# Mus musculus rRNA N(6)-adenosine-methyltransferase ZCCHC4 (Zcchc4)

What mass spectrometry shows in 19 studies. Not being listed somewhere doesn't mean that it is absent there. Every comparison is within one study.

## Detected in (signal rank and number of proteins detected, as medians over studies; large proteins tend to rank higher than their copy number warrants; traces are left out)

• ML-1 cells  #3400 of 7000 (1 study)
• MH22a cells  #3300 of 6300 (1 study)
• Th2 cells  #3600 of 7200 (1 study)
• pancreatic cancer cells  #3800 of 7100 (1 study)
• primary myoblasts  #3700 of 6000 (1 study)
• B16-F10 cells  #4700 of 7400 (1 study)
• CD8+ T cells  #4700 of 7300 (2 studies, 4300 to 5100)
• IMG microglial cells  #5100 of 8100 (1 study)
• muscle stem cells  #4700 of 6900 (1 study)
• embryonic stem cells  #4900 of 7300 (2 studies, 4100 to 5700)
• B cells  #5100 of 7500 (1 study)

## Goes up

• activated vs naive — primary B cells from mouse lymph nodes — 1.9× (n=3)
• anti-CD40 + IL-4 (40 h) vs naive — B cells purified from lymph nodes of adult C57BL/6 mice — 1.5× (n=3)
• Compound 27 Elovl1 inhibitor (7 days) vs vehicle — membrane fraction of bone marrow cells from INR leukemic mice co-cultured with bone marrow endothelial cells — 1.7× (n=3)
• CD3/CD28 stimulation for 48 h vs not stimulated, Foxk1 knockout — CD8+ T cells from wild-type mice — 1.7× (n=4)
• zygotene vs leptotene spermatocytes — sorted male germ cells from mouse testis — 1.5× (n=3)
• early diplotene vs late pachytene spermatocytes — sorted male germ cells from mouse testis — 2.7× (n=3)

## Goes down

• Ctu1 knockout vs control, both with 50 nM rapamycin — mouse EPP2 pancreatic cancer cells with doxycycline-induced Cas9 — 1.5× (n=5)
• 6-AN/Cys@ZIF-8 (24 h) vs untreated — mouse Hepa1-6 hepatoma cells — 2.1× (n=4)

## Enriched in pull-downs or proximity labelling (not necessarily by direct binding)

• RNA:ISD hybrid vs single-stranded ISD DNA — nucleic acid affinity pull-downs from lysates of mouse RAW 264.7 macrophages — quantified only in RNA:DNA hybrid (n=4)